NP15.6 – NADH dehydrogenase [ubiquinone] 1 beta subcomplex subunit 11, mitochondrial, Drosophila melanogaster [Q9V3L7]

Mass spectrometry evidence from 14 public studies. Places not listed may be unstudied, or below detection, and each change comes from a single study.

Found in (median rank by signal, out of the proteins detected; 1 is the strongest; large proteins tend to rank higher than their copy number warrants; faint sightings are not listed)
prepupa  no. 460 of 6900 (1 study)
flight muscle  no. 360 of 2200 (1 study)
larva  no. 560 of 5100 (2 studies, 330 to 790)
whole body  no. 580 of 3100 (3 studies, 170 to 950)
midgut  no. 740 of 1900 (2 studies, 670 to 800)
embryo  no. 720 of 1600 (1 study)
head  no. 1400 of 5300 (3 studies, 1100 to 2100)
testis  no. 1700 of 5700 (1 study)

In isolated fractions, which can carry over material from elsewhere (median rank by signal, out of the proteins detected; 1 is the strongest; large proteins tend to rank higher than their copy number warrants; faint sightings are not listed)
L2-4 cells, membranes  no. 810 of 3900 (1 study)

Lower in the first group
fat body of third instar Drosophila melanogaster larvae; POLγ exonuclease-deficient mtDNA mutator vs tamas wild-type control: 2.3× (n=4)
indirect flight muscles of adult Drosophila melanogaster; salm knockdown vs wild type: 3.2× (n=2)
whole third instar Drosophila melanogaster larvae; POLγ exonuclease-deficient mtDNA mutator vs tamas wild-type control: 3× (n=4)

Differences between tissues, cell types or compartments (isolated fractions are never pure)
Drosophila melanogaster; jump muscle vs flight muscle: 10× lower (n=2)